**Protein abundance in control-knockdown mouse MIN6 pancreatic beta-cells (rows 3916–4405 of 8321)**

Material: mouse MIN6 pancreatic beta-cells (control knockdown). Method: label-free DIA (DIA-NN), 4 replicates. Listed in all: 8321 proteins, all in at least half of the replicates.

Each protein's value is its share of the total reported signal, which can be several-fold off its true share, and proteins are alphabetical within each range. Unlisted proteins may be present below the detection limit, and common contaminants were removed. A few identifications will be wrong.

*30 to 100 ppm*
- Protein AAR2 homolog (Aar2)
- Mitochondrial potassium channel ATP-binding subunit (Abcb8)
- Broad substrate specificity ATP-binding cassette transporter ABCG2 (Abcg2)
- Abl interactor 1 (Abi1)
- Tyrosine-protein kinase (Abl2)
- Acyl-coenzyme A thioesterase 11 (Acot11)
- Acyl-coenzyme A thioesterase 2, mitochondrial (Acot2)
- Disintegrin and metalloproteinase domain-containing protein 17 (Adam17)
- Disintegrin and metalloproteinase domain-containing protein 9 (Adam9)
- AarF domain containing kinase 5 (Adck5)
- Adenylate cyclase type 9 (Adcy9)
- Adhesion G protein-coupled receptor L1 (Adgrl1)
- AFG1-like ATPase (Afg1l)
- A-kinase anchor protein 8 (Akap8)
- Delta-1-pyrroline-5-carboxylate dehydrogenase, mitochondrial (Aldh4a1)
- Chitobiosyldiphosphodolichol beta-mannosyltransferase (Alg1)
- RNA demethylase ALKBH5 (Alkbh5)
- Anaphase-promoting complex subunit 5 (Anapc5)
- Ankyrin repeat domain 35 (Ankrd35)
- Ankyrin repeat domain-containing protein 40 (Ankrd40)
- Adenine nucleotide translocase lysine N-methyltransferase (Antkmt)
- AP-3 complex subunit sigma-2 (Ap3s2)
- Amyloid-beta precursor protein (App)
- Rho guanine nucleotide exchange factor 12 (Arhgef12)
- E3 ubiquitin-protein ligase ARIH1 (Arih1)
- Armadillo repeat containing, X-linked 4 (Armcx4)
- Arpin (Arpin)
- Activating signal cointegrator 1 complex subunit 2 (Ascc2)
- Ubiquitin-like modifier-activating enzyme ATG7 (Atg7)
- Phospholipid-transporting ATPase IF (Atp11b)
- Phospholipid-transporting ATPase IC (Atp8b1)
- Ataxin-7-like protein 3 (Atxn7l3)
- Beta-2-microglobulin (B2m)
- Galactosylgalactosylxylosylprotein 3-beta-glucuronosyltransferase 3 (B3gat3)
- N-acetyllactosaminide beta-1,3-N-acetylglucosaminyltransferase 3 (B3gnt3)
- Beta-1,4-galactosyltransferase 6 (B4galt6)
- Beta-1,4-galactosyltransferase 7 (B4galt7)
- BRISC and BRCA1-A complex member 2 (Babam2)
- Branched-chain-amino-acid aminotransferase, mitochondrial (Bcat2)
- Bifunctional apoptosis regulator (Bfar)
- B-cell linker protein (Blnk)
- BMS1 homolog, ribosome assembly protein (Yeast) (Bms1)
- Breast cancer type 1 susceptibility protein homolog (Brca1)
- Bromodomain-containing protein 2 (Brd2)
- Bromodomain containing 7 (Brd7)
- BTB/POZ domain-containing protein 8 (Btbd8)
- BUD13 homolog (Bud13)
- Bystin (Bysl)
- Complement C3 (C3)
- Calcium/calmodulin-dependent protein kinase kinase 1 (Camkk1)
- Calmodulin-lysine N-methyltransferase (Camkmt)
- F-actin-uncapping protein LRRC16A (Carmil1)
- Calpastatin (Cast)
- Catalase (Cat)
- Chromobox protein homolog 1 (Cbx1)
- Coiled coil domain containing 88A (Ccdc88a)
- Cerebral cavernous malformations protein 2 homolog (Ccm2)
- Cell division cycle protein 27 homolog (Cdc27)
- CUB domain-containing protein 1 (Cdcp1)
- Cadherin-1 (Cdh1)
- Cadherin-8 (Cdh8)
- Cyclin-dependent kinase 2 (Cdk2)
- Cyclin-dependent kinase 5 (Cdk5)
- Cadherin EGF LAG seven-pass G-type receptor 3 (Celsr3)
- Major centromere autoantigen B (Cenpb)
- Centromere protein S (Cenps)
- Cilia- and flagella-associated protein 418 (Cfap418)
- Craniofacial development protein 1 (Cfdp1)
- Cell growth regulator with EF hand domain protein 1 (Cgref1)
- Chromatin assembly factor 1 subunit B (Chaf1b)
- Coiled-coil-helix-coiled-coil-helix domain-containing protein 5 (Chchd5)
- Charged multivesicular body protein 6 (Chmp6)
- Cysteine and histidine-rich domain-containing protein 1 (Chordc1)
- Calcineurin B homologous protein 1 (Chp1)
- Chromatin target of PRMT1 protein (Chtop)
- Anamorsin (Ciapin1)
- CDKN1A interacting zinc finger protein 1 (Ciz1)
- Clusterin (Clu)
- Metal transporter CNNM3 (Cnnm3)
- Ciliary neurotrophic factor receptor subunit alpha (Cntfr)
- Bifunctional coenzyme A synthase (Coasy)
- Cordon-bleu protein-like 1 (Cobll1)
- Conserved oligomeric Golgi complex subunit 3 (Cog3)
- NADPH-dependent 3-demethoxyubiquinone 3-hydroxylase, mitochondrial (Coq7)
- Palmitoyl thioesterase CPT1C (Cpt1c)
- Carnitine O-acetyltransferase (Crat)
- Dihydropyrimidinase-related protein 1 (Crmp1)
- CREB-regulated transcription coactivator 2 (Crtc2)
- Beta-gamma crystallin domain containing 3 (Crybg3)
- Quinone oxidoreductase (Cryz)
- CTD small phosphatase-like protein (Ctdspl)
- Procathepsin L (Ctsl)
- Cytoplasmic tRNA 2-thiolation protein 2 (Ctu2)
- Cullin-3 (Cul3)
- Cullin 5 (Cul5)
- Ubiquitin carboxyl-terminal hydrolase CYLD (Cyld)
- Cytochrome P450 CYP4F16 (Cyp4f16)
- Cytohesin 1 (Cyth1)
- DDB1- and CUL4-associated factor 1 (Dcaf1)
- DDB1- and CUL4-associated factor 5 (Dcaf5)
- DCN1-like protein 1 (Dcun1d1)
- DDHD domain containing 1 (Ddhd1)
- ATP-dependent RNA helicase DDX3Y (Ddx3y)
- ATP-dependent RNA helicase DDX42 (Ddx42)
- DENN domain-containing protein 2D (Dennd2d)
- D-glutamate cyclase, mitochondrial (Dglucy)
- Dehydrodolichyl diphosphate synthase complex subunit Dhdds (Dhdds)
- DIS3-like exonuclease 2 (Dis3l2)
- H/ACA ribonucleoprotein complex subunit DKC1 (Dkc1)
- DnaJ homolog subfamily B member 6 (Dnajb6)
- DnaJ homolog subfamily C member 8 (Dnajc8)
- Deoxyribonuclease-2-alpha (Dnase2)
- Zinc finger protein DPF3 (Dpf3)
- Dipeptidyl peptidase 4 (Dpp4)
- Dual specificity protein phosphatase 19 (Dusp19)
- Dymeclin (Dym)
- Delta(3,5)-Delta(2,4)-dienoyl-CoA isomerase, mitochondrial (Ech1)
- Enoyl-CoA hydratase domain-containing protein 2, mitochondrial (Echdc2)
- Enhancer of mRNA-decapping protein 3 (Edc3)
- EEF1AKMT4-ECE2 readthrough transcript protein (Eef1akmt4-Ece2)
- EGF-containing fibulin-like extracellular matrix protein 2 (Efemp2)
- EF hand domain containing 2 (Efhd2)
- EARP and GARP complex-interacting protein 1 (Eipr1)
- Zinc phosphodiesterase ELAC protein 2 (Elac2)
- Echinoderm microtubule-associated protein-like 3 (Eml3)
- Endonuclease G, mitochondrial (Endog)
- Glutamyl aminopeptidase (Enpep)
- Ectonucleotide pyrophosphatase/phosphodiesterase family member 3 (Enpp3)
- Ectonucleoside triphosphate diphosphohydrolase 4 (Entpd4)
- Ectonucleoside triphosphate diphosphohydrolase 5 (Entpd5)
- Ectonucleoside triphosphate diphosphohydrolase 6 (Entpd6)
- Histone acetyltransferase p300 (Ep300)
- Band 4.1-like protein 4B (Epb41l4b)
- Ectopic P granules protein 5 homolog (Epg5)
- Epidermal growth factor receptor substrate 15 (Eps15)
- Epidermal growth factor receptor substrate 15-like 1 (Eps15l1)
- DNA repair endonuclease XPF (Ercc4)
- Endoplasmic reticulum-Golgi intermediate compartment protein 3 (Ergic3)
- Exocyst complex component 1 (Exoc1)
- Exocyst complex component 6B (Exoc6b)
- Exosome complex component RRP46 (Exosc5)
- Exosome complex component MTR3 (Exosc6)
- Exosome complex component RRP43 (Exosc8)
- Ezrin (Ezr)
- Serine protease FAM111A (Fam111a)
- Membrane protein FAM174B (Fam174b)
- Protein FAM83H (Fam83h)
- Protein FAM98B (Fam98b)
- Fanconi anemia group D2 protein homolog (Fancd2)
- FAST kinase domain-containing protein 5, mitochondrial (Fastkd5)
- F-box only protein 11 (Fbxo11)
- FERRY endosomal RAB5 effector complex subunit 3 (Ferry3)
- FGFR1 oncogene partner 2 homolog (Fgfr1op2)
- Mitochondrial fission 1 protein (Fis1)
- Acyl-coenzyme A diphosphatase FITM2 (Fitm2)
- Peptidyl-prolyl cis-trans isomerase FKBP14 (Fkbp14)
- Leucine-rich repeat transmembrane protein FLRT3 (Flrt3)
- Fragile X messenger ribonucleoprotein 1 (Fmr1)
- Forkhead box protein O3 (Foxo3)
- FRY like transcription coactivator (Fryl)
- Plasma alpha-L-fucosidase (Fuca2)
- Furin (Furin)
- Galactoside alpha-(1,2)-fucosyltransferase 1 (Fut1)
- Large ribosomal subunit protein mL64 (Gadd45gip1)
- Polypeptide N-acetylgalactosaminyltransferase 10 (Galnt10)
- Growth arrest-specific protein 2 (Gas2)
- Transcriptional repressor p66-beta (Gatad2b)
- Glucosaminyl (N-acetyl) transferase 2 (I blood group) (Gcnt2)
- Vitamin K-dependent gamma-carboxylase (Ggcx)
- D-glucuronyl C5-epimerase (Glce)
- Glutaredoxin-2, mitochondrial (Glrx2)
- Glycolipid transfer protein (Gltp)
- Predicted gene 15128 (Gm15080)
- Ganglioside GM2 activator (Gm2a)
- GMP reductase 1 (Gmpr)
- Guanine nucleotide-binding protein G(I)/G(S)/G(O) subunit gamma-4 (Gng4)
- Guanine nucleotide-binding protein-like 1 (Gnl1)
- Dihydroxyacetone phosphate acyltransferase (Gnpat)
- Golgin subfamily A member 7 (Golga7)
- Golgi-associated PDZ and coiled-coil motif-containing protein (Gopc)
- Glycerophosphocholine phosphodiesterase GPCPD1 (Gpcpd1)
- G-protein coupled receptor family C group 5 member C (Gprc5c)
- Protein Aster-A (Gramd1a)
- Growth factor receptor-bound protein 7 (Grb7)
- Glutamate receptor ionotropic, NMDA 1 (Grin1)
- G protein-coupled receptor kinase 3 (Grk3)
- Gelsolin (Gsn)
- General transcription factor IIF subunit 2 (Gtf2f2)
- General transcription factor IIH subunit 4 (Gtf2h4)
- GTP-binding protein 8 (Gtpbp8)
- Histocompatibility 2, Q region locus 4 (H2-Q4)
- HAUS augmin-like complex subunit 3 (Haus3)
- MTRF1L release factor glutamine methyltransferase (Hemk1)
- E3 ubiquitin-protein ligase HERC2 (Herc2)
- Protein HEXIM1 (Hexim1)
- Helicase-like transcription factor (Hltf)
- Protein Hook homolog 1 (Hook1)
- Heparan-sulfate 6-O-sulfotransferase 1 (Hs6st1)
- Heat shock 70 kDa protein 14 (Hspa14)
- HSPB1-associated protein 1 (Hspbap1)
- Huntingtin (Htt)
- Intraflagellar transport protein 20 homolog (Ift20)
- IKBKB interacting protein (Ikbip)
- NF-kappa-B essential modulator (Ikbkg)
- Inosine-5'-monophosphate dehydrogenase 1 (Impdh1)
- Interferon regulatory factor 2 (Irf2)
- Interferon regulatory factor 2-binding protein 1 (Irf2bp1)
- Interferon regulatory factor 2-binding protein 2 (Irf2bp2)
- Integral membrane protein 2C (Itm2c)
- Iodotyrosine deiodinase 1 (Iyd)
- Junction plakoglobin (Jup)
- KH homology domain-containing protein 4 (Khdc4)
- Uncharacterized protein KIAA0513 (Kiaa0513)
- UPF0606 protein KIAA1549 (Kiaa1549)
- Kinesin-like protein KIF20B (Kif20b)
- Histone-lysine N-methyltransferase KMT5C (Kmt5c)
- Xylosyl- and glucuronyltransferase LARGE2 (Large2)
- Ligand-dependent nuclear receptor corepressor-like protein (Lcorl)
- Phospholysine phosphohistidine inorganic pyrophosphate phosphatase (Lhpp)
- Lipase maturation factor 1 (Lmf1)
- Endoplasmic reticulum junction formation protein lunapark (Lnpk)
- Lysophospholipid acyltransferase LPCAT4 (Lpcat4)
- Low-density lipoprotein receptor-related protein 11 (Lrp11)
- Leucine-rich repeat-containing protein 45 (Lrrc45)
- Leucine-rich repeat-containing protein 47 (Lrrc47)
- Leucine-rich repeat flightless-interacting protein 2 (Lrrfip2)
- Protein LSM14 homolog B (Lsm14b)
- U6 snRNA-associated Sm-like protein LSm6 (Lsm6)
- E3 ubiquitin-protein ligase listerin (Ltn1)
- Macoilin (Maco1)
- Mitotic spindle assembly checkpoint protein MAD1 (Mad1l1)
- Alpha-mannosidase 2C1 (Man2c1)
- Microtubule-associated protein 1S (Map1s)
- Mitogen-activated protein kinase kinase kinase 20 (Map3k20)
- Mitogen-activated protein kinase kinase kinase 5 (Map3k5)
- C-Jun-amino-terminal kinase-interacting protein 3 (Mapk8ip3)
- E3 ubiquitin-protein ligase MARCHF5 (Marchf5)
- MAU2 chromatid cohesion factor homolog (Mau2)
- Membrane-bound glycerophospholipid O-acyltransferase 2 (Mboat2)
- Mcf.2 transforming sequence-like (Mcf2l)
- Mediator of RNA polymerase II transcription subunit 18 (Med18)
- Mediator of RNA polymerase II transcription subunit 23 (Med23)
- Mediator of RNA polymerase II transcription subunit 27 (Med27)
- Mediator of RNA polymerase II transcription subunit 31 (Med31)
- Mediator of RNA polymerase II transcription subunit 8 (Med8)
- Multiple inositol polyphosphate phosphatase 1 (Minpp1)
- Btk-PH-domain binding protein (Mllt1)
- Adenylyltransferase and sulfurtransferase MOCS3 (Mocs3)
- Putative helicase MOV-10 (Mov10)
- Mannose-6-phosphate isomerase (Mpi)
- Large ribosomal subunit protein uL10m (Mrpl10)
- Large ribosomal subunit protein uL14m (Mrpl14)
- Large ribosomal subunit protein mL37 (Mrpl37)
- Large ribosomal subunit protein mL38 (Mrpl38)
- Small ribosomal subunit protein bS21m (Mrps21)
- Large ribosomal subunit protein mL65 (Mrps30)
- Ribosome-recycling factor, mitochondrial (Mrrf)
- Protein misato homolog 1 (Msto1)
- Metastasis-associated protein MTA3 (Mta3)
- Mdm2-binding protein (Mtbp)
- Mitochondrial fission regulator 2 (Mtfr2)
- Unconventional myosin-Id (Myo1d)
- Myelin transcription factor 1 (Myt1)
- NEDD4-binding protein 2-like 2 (N4bp2l2)
- N-alpha-acetyltransferase 16, NatA auxiliary subunit (Naa16)
- SOSS complex subunit B1 (Nabp2)
- Nuclear autoantigenic sperm protein (Nasp)
- Protein NATD1 (Natd1)
- Neurobeachin-like protein 2 (Nbeal2)
- SH2/SH3 adapter protein Nck1 (Nck1)
- Protein NDRG4 (Ndrg4)
- NADH dehydrogenase [ubiquinone] 1 alpha subcomplex assembly factor 3 (Ndufaf3)
- Serine/threonine-protein kinase Nek9 (Nek9)
- Nuclear factor 1 C-type (Nfic)
- Na(+)/H(+) exchange regulatory cofactor NHE-RF2 (Nherf2)
- Protein Niban 2 (Niban2)
- Nischarin (Nisch)
- Nucleoside diphosphate kinase, mitochondrial (Nme4)
- Nucleoside diphosphate kinase homolog 7 (Nme7)
- NOC2 like nucleolar associated transcriptional repressor (Noc2l)
- Nucleolar protein 8 (Nol8)
- H/ACA ribonucleoprotein complex subunit 3 (Nop10)
- Nucleolar protein 14 (Nop14)
- Nitric oxide synthase-interacting protein (Nosip)
- Neuronal pentraxin chromo domain (Npcd)
- Ribosyldihydronicotinamide dehydrogenase [quinone] (Nqo2)
- Nurim (Nrm)
- Non-structural maintenance of chromosomes element 3 homolog (Nsmce3)
- 5'(3')-deoxyribonucleotidase, cytosolic type (Nt5c)
- NudC domain-containing protein 2 (Nudcd2)
- FMR1-interacting protein NUFIP1 (Nufip1)
- Outer dense fiber protein 2 (Odf2)
- Origin recognition complex subunit 2 (Orc2)
- 3-oxoacyl-[acyl-carrier-protein] synthase, mitochondrial (Oxsm)
- Prolyl 4-hydroxylase subunit alpha-2 (P4ha2)
- Protein kinase C and casein kinase substrate in neurons protein 1 (Pacsin1)
- Mitochondrial import inner membrane translocase subunit TIM16 (Pam16)
- PAS domain-containing serine/threonine-protein kinase (Pask)
- Dual specificity calcium/calmodulin-dependent 3',5'-cyclic nucleotide phosphodiesterase 1C (Pde1c)
- [Pyruvate dehydrogenase [acetyl-transferring]]-phosphatase 2, mitochondrial (Pdp2)
- PHD finger protein 21B (Phf21b)
- Phytanoyl-CoA dioxygenase, peroxisomal (Phyh)
- Phosphatidylinositol N-acetylglucosaminyltransferase subunit Q (Pigq)
- Phosphatidylinositol 4-phosphate 3-kinase C2 domain-containing subunit alpha (Pik3c2a)
- 1-phosphatidylinositol 3-phosphate 5-kinase (Pikfyve)
- Serine/threonine-protein kinase N1 (Pkn1)
- 85/88 kDa calcium-independent phospholipase A2 (Pla2g6)
- 1-phosphatidylinositol 4,5-bisphosphate phosphodiesterase beta-1 (Plcb1)
- 1-phosphatidylinositol 4,5-bisphosphate phosphodiesterase (Plcb4)
- Phospholipase D1 (Pld1)
- Pleckstrin homology domain containing, family A member 5 (Plekha5)
- Protein PML (Pml)
- Phosphomevalonate kinase (Pmvk)
- DNA polymerase alpha catalytic subunit (Pola1)
- DNA-directed RNA polymerase I subunit RPA2 (Polr1b)
- DNA-directed RNA polymerases I and III subunit RPAC1 (Polr1c)
- DNA-directed RNA polymerases I, II, and III subunit RPABC5 (Polr2l)
- DNA-directed RNA polymerase III subunit RPC5 (Polr3e)
- Nuclear envelope pore membrane protein POM 121 (Pom121)
- Inorganic pyrophosphatase 2, mitochondrial (Ppa2)
- Liprin-alpha-2 (Ppfia2)
- Peptidyl-prolyl cis-trans isomerase-like 3 (Ppil3)
- Protein phosphatase 1 regulatory subunit 37 (Ppp1r37)
- Nuclear inhibitor of protein phosphatase 1 (Ppp1r8)
- Serine/threonine-protein phosphatase 2A 55 kDa regulatory subunit B beta isoform (Ppp2r2b)
- Serine/threonine-protein phosphatase 6 regulatory subunit 2 (Ppp6r2)
- DNA primase small subunit (Prim1)
- DNA-dependent protein kinase catalytic subunit (Prkdc)
- Protein arginine N-methyltransferase 5 (Prmt5)
- Proteasome activator complex subunit 4 (Psme4)
- Polypyrimidine tract-binding protein 2 (Ptbp2)
- Protein-tyrosine kinase 2-beta (Ptk2b)
- Prothymosin alpha (Ptma)
- Tyrosine-protein phosphatase non-receptor type 9 (Ptpn9)
- Probable peptidyl-tRNA hydrolase (Ptrh1)
- Pumilio homolog 1 (Pum1)
- Periodic tryptophan protein 2 homolog (Pwp2)
- Protein C19orf12 homolog (Q8WUR0)
- Protein Njmu-R1 (Q9CYI0)
- R3H domain containing 1 (R3hdm1)
- Ras-related protein Rab-12 (Rab12)
- Ral GTPase activating protein, beta subunit (non-catalytic) (Ralgapb)
- Ran-binding protein 6 (Ranbp6)
- Ran-binding protein 9 (Ranbp9)
- RAS p21 protein activator 1 (Rasa1)
- RNA-binding protein 15 (Rbm15)
- RNA-binding protein 28 (Rbm28)
- Rho-related GTP-binding protein RhoG (Rhog)
- Chaperone Ric-8B (Ric8b)
- E3 ubiquitin-protein ligase RMND5A (Rmnd5a)
- E3 ubiquitin-protein ligase RNF14 (Rnf14)
- RING finger protein 145 (Rnf145)
- Large ribosomal subunit protein uL5 (Rpl11)
- Ribonucleoside-diphosphate reductase subunit M2 B (Rrm2b)
- Ribosomal RNA-processing protein 8 (Rrp8)
- RING finger and SPRY domain-containing protein 1 (Rspry1)
- Arginine/serine-rich protein 1 (Rsrp1)
- RUN domain-containing protein 1 (Rundc1)
- RUN domain-containing protein 3A (Rundc3a)
- SUMO-activating enzyme subunit 1 (Sae1)
- Histone deacetylase complex subunit SAP130 (Sap130)
- SAP30-binding protein (Sap30bp)
- NAD(+) hydrolase SARM1 (Sarm1)
- Protein transport protein Sec23A (Sec23a)
- Translocation protein SEC62 (Sec62)
- Protein sel-1 homolog 1 (Sel1l)
- Protein adenylyltransferase SelO, mitochondrial (Selenoo)
- Sentrin-specific protease 7 (Senp7)
- Selenide, water dikinase 2 (Sephs2)
- Septin-9 (Septin9)
- Splicing factor 3B subunit 5 (Sf3b5)
- Sideroflexin-5 (Sfxn5)
- Single Ig IL-1-related receptor (Sigirr)
- Solute carrier family 12 member 2 (Slc12a2)
- Mitochondrial carnitine/acylcarnitine carrier protein (Slc25a20)
- Solute carrier family 35 member F6 (Slc35f6)
- Solute carrier family 35 member G2 (Slc35g2)
- Stromal membrane-associated protein 2 (Smap2)
- Structural maintenance of chromosomes protein 6 (Smc6)
- SPARC related modular calcium binding 1 (Smoc1)
- Sorting nexin-12 (Snx12)
- Sorting nexin (Snx18)
- Sorbitol dehydrogenase (Sord)
- Ankyrin repeat domain-containing protein SOWAHC (Sowahc)
- Kinetochore protein Spc25 (Spc25)
- Protein Spindly (Spdl1)
- Spen family transcription repressor (Spen)
- Signal peptide peptidase-like 2A (Sppl2a)
- Signal peptide peptidase-like 2B (Sppl2b)
- SPRY domain-containing protein 4 (Spryd4)
- Steroid receptor RNA activator 1 (Sra1)
- Signal recognition particle 19 kDa protein (Srp19)
- Microtubule nucleation factor SSNA1 (Ssna1)
- STAM-binding protein (Stambp)
- START domain-containing protein 10 (Stard10)
- Serine/threonine-protein kinase 11-interacting protein (Stk11ip)
- Serine/threonine-protein kinase 24 (Stk24)
- Serine/threonine-protein kinase 3 (Stk3)
- Serine/threonine-protein kinase 35 (Stk35)
- Serine/threonine-protein kinase 38 (Stk38)
- CST complex subunit STN1 (Stn1)
- Syntaxin-8 (Stx8)
- Surfeit locus protein 6 (Surf6)
- Synaptic vesicle glycoprotein 2B (Sv2b)
- Synapse-associated protein 1 (Syap1)
- Synaptoporin (Synpr)
- Synaptotagmin-7 (Syt7)
- Transcription initiation factor TFIID subunit 9B (Taf9b)
- Threonine--tRNA ligase 2, cytoplasmic (Tars3)
- TBC1 domain family member 10A (Tbc1d10a)
- TBC1 domain family member 5 (Tbc1d5)
- TBC domain-containing protein kinase-like protein (Tbck)
- Ribosome quality control complex subunit TCF25 (Tcf25)
- Treacle protein (Tcof1)
- Teneurin-2 (Tenm2)
- THO complex subunit 5 homolog (Thoc5)
- tRNA (guanine(6)-N(2))-methyltransferase THUMP3 (Thumpd3)
- Fructose-2,6-bisphosphatase TIGAR (Tigar)
- TIP41-like protein (Tiprl)
- Transmembrane 7 superfamily member 3 (Tm7sf3)
- Transmembrane and coiled-coil domain-containing protein 3 (Tmco3)
- Transmembrane emp24 domain-containing protein 1 (Tmed1)
- Putative divalent cation/proton antiporter TMEM165 (Tmem165)
- Transmembrane protein 192 (Tmem192)
- Transmembrane protein 267 (Tmem267)
- Transmembrane protein 59-like (Tmem59l)
- Mechanosensitive cation channel TMEM63B (Tmem63b)
- Transmembrane protein 94 (Tmem94)
- Transmembrane and ubiquitin-like domain-containing protein 2 (Tmub2)
- Activated CDC42 kinase 1 (Tnk2)
- Tensin-3 (Tns3)
- DNA topoisomerase 2-beta (Top2b)
- Two pore calcium channel protein 1 (Tpcn1)
- Thiopurine S-methyltransferase (Tpmt)
- Trafficking protein particle complex subunit 14 (Trappc14)
- Trafficking protein particle complex subunit 9 (Trappc9)
- TP53-regulated inhibitor of apoptosis 1 (Triap1)
- Tripartite motif-containing protein 2 (Trim2)
- Transcription intermediary factor 1-alpha (Trim24)
- Zinc finger protein RFP (Trim27)
- E3 ubiquitin-protein ligase TRIM32 (Trim32)
- Transient receptor potential cation channel subfamily V member 2 (Trpv2)
- tRNA-splicing endonuclease subunit Sen34 (Tsen34)
- Testis-specific Y-encoded-like protein 4 (Tspyl4)
- Tetratricopeptide repeat protein 9C (Ttc9c)
- Gamma-tubulin complex component 6 (Tubgcp6)
- Alpha-taxilin (Txlna)
- Gamma-taxilin (Txlng)
- Thioredoxin domain-containing protein 11 (Txndc11)
- Thioredoxin domain-containing protein 16 (Txndc16)
- Thioredoxin-like protein 4A (Txnl4a)
- UDP-N-acetylhexosamine pyrophosphorylase (Uap1)
- Ubiquitin-associated domain-containing protein 2 (Ubac2)
- Ubiquitin-associated protein 2 (Ubap2)
- Ubiquitin-associated protein 2-like (Ubap2l)
- Putative E3 ubiquitin-protein ligase UBR7 (Ubr7)
- UDP-glucose glycoprotein glucosyltransferase 2 (Uggt2)
- Beta-ureidopropionase (Upb1)
- Vesicle transport protein USE1 (Use1)
- Ubiquitin carboxyl-terminal hydrolase 4 (Usp4)
- UV-stimulated scaffold protein A (Uvssa)
- Vasoactive intestinal polypeptide receptor 2 (Vipr2)
- Vimentin-type intermediate filament-associated coiled-coil protein (Vmac)
- Vacuolar protein sorting-associated protein 11 homolog (Vps11)
- Vacuolar protein sorting-associated protein 8 homolog (Vps8)
- WW domain-containing adapter protein with coiled-coil (Wac)
- WASH complex subunit 4 (Washc4)
- WW domain-binding protein 11 (Wbp11)
- WD repeat-containing protein 3 (Wdr3)
- WD repeat-containing protein 70 (Wdr70)
- WD repeat-containing protein 74 (Wdr74)
- WD repeat domain 90 (Wdr90)
- WAS/WASL-interacting protein family member 2 (Wipf2)
- WD repeat domain phosphoinositide-interacting protein 2 (Wipi2)
- Serine/threonine-protein kinase WNK1 (Wnk1)
- Xaa-Pro aminopeptidase 3 (Xpnpep3)
- Protein YIPF5 (Yipf5)
- YTH domain-containing family protein 3 (Ythdf3)
- Zinc finger and BTB domain-containing protein 11 (Zbtb11)
- Probable ribonuclease ZC3H12C (Zc3h12c)
- Zinc finger CCCH domain-containing protein 14 (Zc3h14)
- Zinc finger CCCH domain-containing protein 15 (Zc3h15)
- Zinc finger CCCH domain-containing protein 4 (Zc3h4)
- Zinc finger CCHC domain-containing protein 8 (Zcchc8)
- Zinc finger MYM-type protein 4 (Zmym4)
- Zinc finger protein 143 (Znf143)
- Zinc finger protein 568 (Znf568)
- E3 ubiquitin-protein ligase ZNF598 (Znf598)
- Zinc finger and SCAN domain-containing protein 21 (Zscan21)
- Protein zwilch homolog (Zwilch)